## Breast cancer anti-estrogen resistance protein 1 (BCAR1) in Homo sapiens [P56945] (entries 1 to 273 of 547)

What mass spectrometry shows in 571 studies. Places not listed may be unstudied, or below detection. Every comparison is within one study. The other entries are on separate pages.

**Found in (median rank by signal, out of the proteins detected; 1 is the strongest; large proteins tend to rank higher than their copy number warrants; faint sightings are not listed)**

* SCaBER cells; no. 580 of 5400 (1 study)
* HUVEC-CS cells; no. 810 of 5900 (1 study)
* VL-17A cells; no. 830 of 6100 (1 study)
* T24 cells; no. 900 of 5700 (3 studies, 510 to 3200)
* dermal lymphatic endothelial cells; no. 860 of 4600 (1 study)
* HaCaT cells (Homo sapiens with Human alphaherpesvirus 1); no. 970 of 5800 (1 study)
* 1BR3-hTERT cells; no. 1100 of 7400 (1 study)
* EA.hy926 cells; no. 1200 of 7900 (2 studies, 1100 to 1300)
* EBC-1 cells; no. 1200 of 7100 (1 study)
* 1321N1 cells; no. 1500 of 11000 (1 study)
* bronchial epithelial cells (Homo sapiens with Severe acute respiratory syndrome coronavirus 2); no. 1100 of 5400 (1 study)
* dermal microvascular endothelial cells; no. 1200 of 6700 (2 studies, 560 to 1800)
* cancer cell lines; no. 1200 of 6600 (1 study)
* DU145 cells; no. 1200 of 6200 (2 studies, 840 to 1500)
* SNU-423 cells; no. 1200 of 6600 (1 study)
* bronchial epithelial cells (Homo sapiens with Severe acute respiratory syndrome-related coronavirus); no. 1100 of 5400 (1 study)
* TIG-3 cells; no. 1300 of 6700 (1 study)
* bronchial epithelial cells; no. 1200 of 5500 (1 study)
* BJ-5ta cells; no. 1300 of 6400 (1 study)
* kidney tubular epithelial cells; no. 1600 of 9200 (1 study)
* bone marrow mesenchymal stem cells; no. 1200 of 5500 (2 studies, 1000 to 1500)
* MRC-5 cells (Homo sapiens with Simian adenovirus Y25 with Severe acute respiratory syndrome coronavirus 2); no. 1300 of 5900 (1 study)
* lung endothelial cells; no. 1600 of 8500 (1 study)
* HFFF2 cells; no. 1400 of 6700 (1 study)
* HCCLM3 cells; no. 1300 of 5800 (1 study)
* blood outgrowth endothelial cells; no. 1600 of 8300 (1 study)
* kidney endothelial cells; no. 1600 of 8500 (1 study)
* SaOS-2 cells; no. 1500 of 7000 (1 study)
* OECM-1 cells; no. 1500 of 6700 (1 study)
* BLM cells; no. 1600 of 7700 (1 study)
* colon cancer cells; no. 1400 of 6100 (1 study)
* Hs 578T cells; no. 1400 of 5500 (1 study)
* mesangial cells; no. 1500 of 6800 (1 study)
* BT-549 cells; no. 1400 of 5900 (4 studies, 1100 to 1700)
* fibroblasts (Homo sapiens with Murine respirovirus); no. 1600 of 7300 (1 study)
* SCC13 cells; no. 1200 of 4400 (1 study)
* HK-2 cells (Homo sapiens with Severe acute respiratory syndrome coronavirus 2); no. 1200 of 4300 (1 study)
* dental pulp stem cells; no. 1200 of 4400 (1 study)
* fibroblasts; no. 1600 of 6800 (5 studies, 750 to 4800)
* umbilical vein endothelial cells; no. 1500 of 5900 (3 studies, 1100 to 3500)
* NCI-H1568 cells; no. 1600 of 7200 (1 study)
* SQ20B cells; no. 1100 of 3200 (1 study)
* Hep3B2.1-7 cells; no. 1600 of 6600 (1 study)
* pancreatic cancer cell lines; no. 1200 of 3500 (1 study)
* brain microvascular endothelial cells; no. 1400 of 4900 (5 studies, 1100 to 1500)
* SCC61 cells; no. 1100 of 3300 (1 study)
* MRC-5 cells; no. 1400 of 4700 (2 studies)
* iPSC-derived myoblasts; no. 1500 of 5700 (1 study)
* A431/CCKBR cells; no. 1200 of 3500 (1 study)
* osteosarcoma cells; no. 1700 of 7100 (1 study)
* brain endothelial cells; no. 1900 of 8500 (1 study)
* trophectoderm stem cells; no. 1100 of 3000 (1 study)
* endothelial colony forming cells; no. 1900 of 8300 (1 study)
* SK-MEL-28 cells; no. 2200 of 11000 (1 study)
* liver endothelial cells; no. 1900 of 8400 (1 study)
* HaCaT cells; no. 1900 of 8400 (3 studies, 900 to 4000)
* cardiac endothelial cells; no. 1900 of 8400 (1 study)
* embryoid bodies; no. 1800 of 7200 (1 study)
* prostate cancer organoids; no. 1800 of 7100 (1 study)
* foreskin fibroblasts; no. 1500 of 4900 (2 studies, 1400 to 1700)
* LM2 cells; no. 1900 of 7400 (1 study)
* lung microvascular endothelial cells; no. 1500 of 4600 (1 study)
* Caki-1 cells; no. 1300 of 3400 (1 study)
* SW1990 cells; no. 1900 of 7000 (1 study)
* osteoblasts; no. 2000 of 7100 (1 study)
* low-grade serous ovarian carcinoma cell lines; no. 1700 of 5500 (1 study)
* A-498 cells; no. 1700 of 5300 (2 studies, 1500 to 1900)
* RCC4 cells; no. 1900 of 6300 (1 study)
* tumor; no. 1900 of 6200 (1 study)
* ovarian clear cell carcinoma cells; no. 1900 of 6100 (1 study)
* D283 Med cells; no. 2400 of 9600 (1 study)
* skeletal muscle; no. 1800 of 5100 (1 study)
* HUVEC; no. 2000 of 6500 (5 studies, 1700 to 3300)
* NT2-D1 cells; no. 1700 of 4800 (1 study)
* LN-18 cells; no. 1200 of 2300 (1 study)
* H1299 cells; no. 2100 of 7300 (3 studies, 1700 to 2800)
* intestinal organoid monolayers (Homo sapiens with microbial community); no. 2000 of 6300 (1 study)
* urothelial cells (Homo sapiens with BK polyomavirus); no. 2200 of 7500 (1 study)
* Patu-T cells; no. 1300 of 2800 (1 study)
* iPSC-derived astrocytes (Homo sapiens with JC polyomavirus); no. 2200 of 7600 (1 study)
* OE33 cells; no. 1700 of 4600 (2 studies, 1400 to 2000)
* SK-MEL-147 cells; no. 2300 of 8000 (1 study)
* iPSC-derived endothelial cells; no. 2100 of 6700 (1 study)
* renal proximal tubular epithelial cells (Homo sapiens with BK polyomavirus); no. 2200 of 7500 (1 study)
* giant cell tumor of bone cells; no. 2200 of 7000 (1 study)
* renal proximal tubular epithelial cells; no. 2300 of 7500 (1 study)
* HPAC cells; no. 2000 of 6100 (1 study)
* placenta barrier model; no. 2200 of 7000 (1 study)
* MO3.13 cells; no. 1500 of 3200 (1 study)
* urothelial cells; no. 2300 of 7500 (1 study)
* choroid plexus organoids; no. 2100 of 6300 (1 study)
* HMC3 cells; no. 2400 of 8200 (1 study)
* SNU-C5 cells (Homo sapiens with Escherichia coli); no. 2500 of 9100 (1 study)
* endothelial cells; no. 1800 of 4300 (1 study)
* pluripotent stem cells; no. 2000 of 5600 (1 study)
* A431 cells; no. 2400 of 8000 (2 studies, 1500 to 3300)
* lentoid bodies; no. 2500 of 8700 (1 study)
* bronchoalveolar lavage fluid; no. 1800 of 4600 (1 study)
* HFFF-TERT fibroblasts (Homo sapiens with Vaccinia virus); no. 2200 of 6900 (2 studies, 1300 to 3200)
* JSQ-3 cells; no. 1500 of 3300 (1 study)
* SiHa cells (Homo sapiens with Human papillomavirus type 16); no. 1700 of 3900 (1 study)
* hCMEC/D3 cells; no. 2000 of 5500 (2 studies, 1800 to 2200)
* NCI-H1975 cells; no. 2000 of 5500 (2 studies, 1900 to 2100)
* ECRF24 cells; no. 1600 of 3300 (1 study)
* aortic endothelial cells; no. 2200 of 6100 (2 studies, 2100 to 2300)
* LNCaP AI cells; no. 2300 of 6700 (1 study)
* CHME3 cells; no. 1700 of 3800 (1 study)
* H441 cells; no. 2500 of 7700 (2 studies, 2300 to 2600)
* LS180 cells; no. 2900 of 11000 (1 study)
* LM3 cells; no. 2000 of 5300 (1 study)
* BT-20 cells; no. 2200 of 6000 (2 studies, 1900 to 2500)
* coronary artery endothelial cells; no. 1900 of 4700 (3 studies, 1500 to 2000)
* SNU-C5 cells; no. 2500 of 8000 (1 study)
* prefrontal cortex; no. 2600 of 8500 (1 study)
* liver sinusoidal endothelial cells; no. 2300 of 6800 (1 study)
* MDA-MB-468 cells; no. 2200 of 6200 (4 studies, 1900 to 3600)
* HFFF-TERT fibroblasts; no. 2400 of 6900 (2 studies, 1500 to 3300)
* MDA-MB-231-LM2 cells; no. 2100 of 5600 (1 study)
* skin fibroblasts; no. 1900 of 4300 (6 studies, 1100 to 2700)
* mesenchymal stem cells; no. 2400 of 6900 (2 studies, 1700 to 3100)
* OKF6/TERT1 cells; no. 1900 of 4100 (1 study)
* A549 cells (Homo sapiens with Simian adenovirus Y25 with Severe acute respiratory syndrome coronavirus 2); no. 2300 of 6400 (1 study)
* hTERT RPE-1 cells; no. 2500 of 7100 (3 studies, 1400 to 3300)
* DLD-1 cells; no. 2200 of 5600 (6 studies, 1500 to 3600)
* U251 cells; no. 2200 of 5400 (3 studies, 1800 to 2600)
* HFFF-TERT fibroblasts (Homo sapiens with human cytomegalovirus); no. 2200 of 5800 (1 study)
* pancreatic tumor; no. 2700 of 8200 (2 studies, 2200 to 3200)
* MCF7 and T47D cells; no. 2500 of 7400 (1 study)
* MD55A3 cells; no. 2600 of 7700 (1 study)
* MDA-MB-231 cells; no. 2200 of 5600 (25 studies, middle half 1400 to 2700)
* pancreatic neuroendocrine neoplasm; no. 2500 of 7000 (1 study)
* HCT-15 cells; no. 2300 of 5900 (2 studies, 2000 to 2500)
* SW620 cells; no. 2400 of 6700 (4 studies, 1700 to 3300)
* PC-3 cells; no. 2400 of 6400 (9 studies, middle half 2200 to 2600)
* A375R cells; no. 2300 of 5600 (1 study)
* tear fluid; no. 1700 of 3100 (3 studies, 360 to 2000)
* cancer-associated fibroblasts; no. 2500 of 6700 (2 studies, 1200 to 3800)
* NCH82 cells; no. 1500 of 2600 (1 study)
* HBEC3-KT cells; no. 2100 of 4600 (1 study)
* motor cortex; no. 1700 of 3000 (1 study)
* intestinal epithelial cell monolayers; no. 2300 of 5500 (1 study)
* SK-HEP-1 cells; no. 1900 of 3600 (1 study)
* ACHN cells; no. 1800 of 3400 (1 study)
* Calu-3 cells (Homo sapiens with Severe acute respiratory syndrome coronavirus 2); no. 2700 of 7400 (4 studies, 2500 to 2800)
* AsPC-1 cells; no. 2300 of 5300 (2 studies, 1700 to 2800)
* NCI-H292 cells; no. 2400 of 6000 (1 study)
* limbal epithelial stem cells; no. 2000 of 4100 (1 study)
* HFFF-TERT fibroblasts (Homo sapiens with Human betaherpesvirus 5); no. 2600 of 7000 (2 studies, 2200 to 3000)
* MIA PaCa-2 cells; no. 2500 of 6100 (8 studies, middle half 2300 to 2700)
* Caco-2 cells; no. 2300 of 5200 (5 studies, 780 to 2600)
* SW480 and SW620 cells; no. 1900 of 3700 (1 study)
* ES-2 cells; no. 2200 of 4800 (1 study)
* Purkinje cells; no. 1900 of 3400 (1 study)
* EGI-1 cells; no. 2400 of 5800 (1 study)
* MNT-1 cells; no. 2500 of 5800 (2 studies, 1600 to 3400)
* keratinocytes; no. 2100 of 4300 (3 studies, 2000 to 2500)
* Calu-3 cells; no. 2800 of 7400 (2 studies, 2700 to 3000)
* H1975 cells; no. 1800 of 3000 (1 study)
* JHOC-5 cells; no. 2700 of 6900 (2 studies, 2700 to 2800)
* ARPE-19 cells; no. 3000 of 8300 (1 study)
* PSN1 cells; no. 3100 of 8900 (1 study)
* QH cells; no. 2000 of 3500 (1 study)
* cholangiocytes; no. 2900 of 7500 (1 study)
* myoblasts; no. 1900 of 3400 (1 study)
* A375 cells; no. 2600 of 6200 (10 studies, middle half 2200 to 3100)
* Caco-2 cells (Homo sapiens with Severe acute respiratory syndrome coronavirus 2); no. 2400 of 5100 (4 studies, 2300 to 2600)
* MFM223 and MDA-MB-231 cells; no. 2800 of 6900 (1 study)
* pleura; no. 2500 of 5500 (1 study)
* kidney; no. 2700 of 6400 (1 study)
* sperm; no. 2800 of 6800 (2 studies, 2300 to 3300)
* tumor pericytes; no. 2500 of 5600 (1 study)
* HT-29 cells; no. 3000 of 7500 (5 studies, 1500 to 4200)
* WPMY-1 cells; no. 1900 of 3100 (1 study)
* glioblastoma cells; no. 2800 of 6800 (4 studies, 2100 to 3000)
* cortical organoids; no. 2400 of 4900 (3 studies, 2000 to 3200)
* AC16 cells (Homo sapiens with Severe acute respiratory syndrome coronavirus 2); no. 2300 of 4400 (1 study)
* GP2d cells; no. 2700 of 6200 (1 study)
* induced neurons; no. 3000 of 7600 (3 studies, 2600 to 4600)
* HFF-1 cells (Homo sapiens with Human betaherpesvirus 5); no. 2400 of 5100 (1 study)
* NCI-H838 cells; no. 1900 of 3100 (1 study)
* NB1 cells; no. 3100 of 8300 (2 studies, 1800 to 4500)
* MCF-7 cells; no. 2800 of 6400 (19 studies, middle half 2200 to 3800)
* Panc 10.05 cells; no. 2600 of 5500 (1 study)
* glioma stem cells; no. 3200 of 8500 (2 studies, 2600 to 3900)
* LS1034 cells; no. 3100 of 7900 (1 study)
* SK-N-SH cells (Homo sapiens with Severe acute respiratory syndrome coronavirus 2); no. 2400 of 4600 (1 study)
* HFF-1 cells; no. 2400 of 4700 (4 studies, 2100 to 4600)
* RPTEC/TERT1 cells; no. 2200 of 4000 (1 study)
* SUM159PT cells; no. 2700 of 5600 (5 studies, 2100 to 3300)
* MCF10A cells; no. 3000 of 7400 (3 studies, 1900 to 4100)
* Capan-2 cells; no. 2500 of 4900 (1 study)
* coronary artery smooth muscle cells; no. 2200 of 3800 (1 study)
* HT-1080 cells; no. 2300 of 4200 (3 studies, 2100 to 2500)
* olfactory neuroepithelial cells; no. 2000 of 2900 (1 study)
* NCI-H2030 cells; no. 2700 of 5600 (2 studies, 1900 to 3600)
* cervical squamous cell carcinoma cells; no. 2900 of 6300 (1 study)
* T47D cells; no. 2800 of 5700 (4 studies, 1400 to 3800)
* skeletal muscle fibers; no. 2100 of 3200 (1 study)
* induced pluripotent stem cells; no. 3300 of 7800 (11 studies, middle half 2600 to 4200)
* GAMG cells; no. 3100 of 7000 (2 studies, 2400 to 3800)
* melanoma cells; no. 3200 of 7400 (1 study)
* H1792 cells; no. 2000 of 2900 (1 study)
* iPSC-derived neuronal cells; no. 3300 of 7600 (1 study)
* RERF-LC-KJ cells; no. 2100 of 3300 (1 study)
* A549 cells; no. 3200 of 7200 (19 studies, middle half 2800 to 3600)
* breast tumor; no. 2800 of 5800 (2 studies, 2200 to 3500)
* SW480 cells; no. 3200 of 7400 (6 studies, 2100 to 3900)
* BT40 cells; no. 2500 of 4600 (1 study)
* iPSC-derived retinal pigment epithelium; no. 3300 of 7600 (1 study)
* RPE1 cells; no. 2700 of 5100 (2 studies, 2300 to 3100)
* SNU-387 cells; no. 3000 of 6300 (2 studies, 2900 to 3100)
* meibomian gland carcinoma cells; no. 2300 of 3800 (1 study)
* HPAF-II cells; no. 2700 of 4900 (1 study)
* myoblasts (Homo sapiens with Zika virus); no. 2200 of 3300 (1 study)
* spleen; no. 2200 of 3200 (1 study)
* HFFF2 cells (Homo sapiens with Human betaherpesvirus 5); no. 3200 of 6800 (1 study)
* HFF-1 cells (Homo sapiens with Monkeypox virus); no. 2100 of 3000 (1 study)
* colon goblet cells; no. 3200 of 6800 (1 study)
* A549 cells (Homo sapiens with Severe acute respiratory syndrome coronavirus 2); no. 2600 of 4500 (3 studies, 1700 to 3100)
* Tig120 fibroblasts; no. 2300 of 3500 (1 study)
* K029A cells; no. 3200 of 6600 (1 study)
* bone marrow mesenchymal progenitor cells; no. 2300 of 3500 (1 study)
* aortic smooth muscle cells; no. 2800 of 5300 (1 study)
* iPSC-derived astrocytes; no. 3200 of 6900 (2 studies, 2700 to 3800)
* A549 cells (Homo sapiens with Influenza B virus); no. 2900 of 5300 (1 study)
* Panc-1 cells; no. 3200 of 6600 (5 studies, 2400 to 3600)
* DKFZ-BT66 cells; no. 3000 of 5700 (1 study)
* DKFZ-BT40 cells; no. 3000 of 5600 (1 study)
* pancreatic cancer cells; no. 3300 of 7000 (2 studies, 3200 to 3500)
* RKO cells; no. 3400 of 7200 (2 studies, 3100 to 3700)
* cerebellum; no. 2300 of 3300 (1 study)
* Huh7 cells; no. 3500 of 7600 (7 studies, 1400 to 4300)
* iPSC-derived cardiomyocytes; no. 3200 of 6500 (3 studies, 2600 to 6700)
* AGS cells; no. 2900 of 5300 (3 studies, 2900 to 3900)
* IMR-90 cells; no. 3500 of 7500 (1 study)
* HPNE cells; no. 2800 of 4900 (1 study)
* trophoblast stem cells; no. 2900 of 5200 (2 studies, 2000 to 3800)
* KGN cells; no. 2400 of 3500 (1 study)
* retinal pigment epithelium; no. 3400 of 7100 (1 study)
* dermal fibroblasts; no. 3100 of 5700 (6 studies, 1400 to 4100)
* BxPC-3 cells; no. 2400 of 3400 (2 studies, 2300 to 2400)
* N/TERT keratinocytes; no. 2800 of 4700 (1 study)
* lung; no. 3800 of 8800 (3 studies, 2600 to 4100)
* AC16 cells; no. 3300 of 6500 (2 studies, 3100 to 3500)
* KM12L4a cells; no. 3100 of 5600 (1 study)
* medulloblastoma; no. 3600 of 7700 (2 studies, 3400 to 3900)
* bone marrow mesenchymal stromal cells; no. 3200 of 5800 (1 study)
* colorectal tumor; no. 3700 of 8000 (2 studies, 2600 to 4900)
* LX-2 cells; no. 3500 of 7300 (2 studies, 3400 to 3700)
* BE(2)-C cells; no. 3600 of 7400 (1 study)
* pancreatic islets; no. 2900 of 4700 (1 study)
* nasal epithelium ALI culture (Homo sapiens with Severe acute respiratory syndrome coronavirus 2); no. 2800 of 4300 (1 study)
* gastric cancer cell lines; no. 3700 of 7500 (1 study)
* kidney cortex; no. 3300 of 6200 (1 study)
* LGG275 astrocytoma cells; no. 3100 of 5300 (1 study)
* A549-ACE2 cells (Homo sapiens with Severe acute respiratory syndrome-related coronavirus); no. 3200 of 5700 (1 study)
* DAOY cells; no. 3600 of 7000 (1 study)
* embryonic stem cells; no. 3700 of 7200 (5 studies, 2500 to 4300)
* UM-UC-3 cells; no. 3100 of 5200 (1 study)
* KM12 cells; no. 3200 of 5500 (2 studies, 2900 to 3500)
* medulloblastoma tumor; no. 3900 of 8300 (1 study)
* KM12C cells; no. 3600 of 6800 (1 study)
* Huh7 cells (Homo sapiens with SARS coronavirus); no. 3500 of 6500 (1 study)
* iPSC-derived neural cells; no. 4000 of 8300 (1 study)
* nasal epithelium ALI culture; no. 2900 of 4300 (1 study)
* iPSC-derived neurons; no. 3600 of 6900 (5 studies, 2300 to 5400)
* trophectoderm-like cells; no. 4100 of 8600 (1 study)
* THP-1 macrophages; no. 3300 of 5600 (3 studies, 3000 to 4600)
* luminal progenitor cells; no. 3400 of 5800 (1 study)
* transplanted colon organoids; no. 3600 of 6700 (1 study)
* HK-2 cells; no. 3000 of 4600 (2 studies, 2800 to 3200)
* BT-474 cells; no. 3400 of 5800 (4 studies, 1800 to 4000)
* SU.86.86 cells; no. 3900 of 7900 (1 study)